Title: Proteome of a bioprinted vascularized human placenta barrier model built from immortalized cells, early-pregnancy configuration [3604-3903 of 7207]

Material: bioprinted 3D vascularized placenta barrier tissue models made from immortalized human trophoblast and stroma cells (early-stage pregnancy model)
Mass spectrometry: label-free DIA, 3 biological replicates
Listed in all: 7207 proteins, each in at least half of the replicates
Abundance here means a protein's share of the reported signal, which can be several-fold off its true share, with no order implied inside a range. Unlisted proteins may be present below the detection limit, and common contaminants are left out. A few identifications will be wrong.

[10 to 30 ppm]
AAR2
AATF
ABCA1
ABCC4
ACAD8
ADGRF5
ADI1
AK6
AKAP17A
ALG8
ANAPC5
ANKMY2
ANKRD52
ANTXR2
ARHGAP45
ARHGEF12
ARIH2
ARL2BP
ARMCX2
ASAP1
ASB6
ATG9A
ATP13A2
ATP6V1B1
ATPAF2
ATR
ATRN
ATRX
BABAM1
BECN1
BET1
BLMH
BRAT1
BTF3L4
BUD31
C11orf68
C1GALT1
CBS
CC2D1B
CCDC124
CCDC25
CCNK
CDC123
CEP170
CGN
CHM
CHMP3
CHMP6
CLIP2
CMTM6
CNBP
CNRIP1
COL4A1
CPNE8
CPQ
CRABP2
CRYBG1
CTNNAL1
CYP2S1
DAB2IP
DBR1
DCAF7
DCN
DCTN5
DDT
DDX24
DENND10
DHRS7B
DKK3
DNAJC8
DSG3
DTD1
DUSP3
DUT
DYNLL1
EBNA1BP2
EFEMP2
EHBP1
EHHADH
EML1
ENAH
ENPP1
ERI1
ESRP2
F13B
FAM8A1
FARP1
FASTKD5
FBXO7
FCGRT
FGD4
FIBP
FLAD1
FMOD
FOXRED1
GALC
GALK2
GDPD3
GHITM
GK
GMFB
GPR89B
GRIPAP1
GSTM2
HEBP2
HID1
HIF1AN
HSPA12B
IFIT5
IFT56
IL1RL1
IL6ST
IRF6
ITM2B
KDELR1
KHNYN
L1TD1
LACTB2
LAD1
LANCL2
LRCH4
LSM12
LSM8
LSR
LTBP1
MAK16
MAP3K7
MAP4K5
MASP1
MB21D2
MECP2
MECR
METTL1
MGME1
MICAL2
MICOS13
MLH1
MLKL
MMADHC
MORC2
MPRIP
MPZL2
MRPL48
MRPS10
MRPS17
MRPS23
MRPS30
MTMR14
MTMR2
MTPAP
NAA30
NBN
NCAPG2
NCBP2
NDUFA4
NDUFAF4
NDUFB6
NDUFB8
NEK7
NHERF1
NMNAT1
NOB1
NR2F2
NR2F6
NRCAM
NUB1
NUCKS1
NUDT19
NUP153
NUP54
OAS2
ORC4
OSBPL2
PAFAH1B2
PAK4
PAM
PAM16
PARVB
PBRM1
PCNP
PEX1
PGGT1B
PISD
PKD2
PLPBP
PLRG1
PMM1
PNPLA4
POLA2
POLR1B
POLR3C
POP1
PPIL1
PPIP5K2
PPP1R18
PPP2R3A
PPP2R5C
PRKCA
PRKCH
PRSS8
PRUNE2
PTMS
PTPRM
QTRT1
RAB22A
RAD23A
RALBP1
RAPGEF6
RBBP5
RBM10
RBM17
RBM19
RBM22
RBMX
REEP6
RELL1
RHOB
RPAP1
RPL7L1
RTN4IP1
RXRA
SAR1B
SBNO1
SEMA4B
SERPING1
SETDB1
SH3KBP1
SIGIRR
SIPA1
SLC17A5
SLC35A4
SLC35C1
SLC35E1
SLC39A7
SLFN11
SMYD5
SNRK
SNRPA
SNX24
SNX30
SNX7
SPRYD7
SRC
SRP19
SRPK2
SSU72
STBD1
STK39
STUB1
SURF1
SYNJ2
TAMM41
TFB2M
TMCC3
TMEM106B
TMEM115
TMEM192
TMEM41B
TNFRSF10B
TOE1
TOR4A
TPRKB
TPST2
TRABD
TRAF2
TRAPPC11
TRAPPC2L
TRIM24
TRIM33
TRIM56
TRMT5
TSC2
TSN
TSNAX
TTC13
TVP23B
TXNIP
UBA7
UBE2E1
UBL5
UBR7
UFC1
UHRF2
USP11
USP16
UTP25
UTP6
VIRMA
VPS39
VPS8
WDR41
WDR6
WIPI2
XPC
YIPF3
ZDHHC5
ZNF326
ZNF618
ZNF638
ZNG1A